# LOC_Os10g10990 – Transcription initiation factor IIF subunit alpha in Oryza sativa

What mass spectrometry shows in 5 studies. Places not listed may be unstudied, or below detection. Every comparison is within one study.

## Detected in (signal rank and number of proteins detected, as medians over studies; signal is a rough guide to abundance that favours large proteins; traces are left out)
leaf (Oryza sativa with Magnaporthe oryzae)  no. 400 of 2300 (1 study)
leaf  no. 1300 of 6200 (3 studies, 820 to 3100)
cultured cells  no. 950 of 1900 (1 study)
anther  no. 1400 of 2000 (1 study)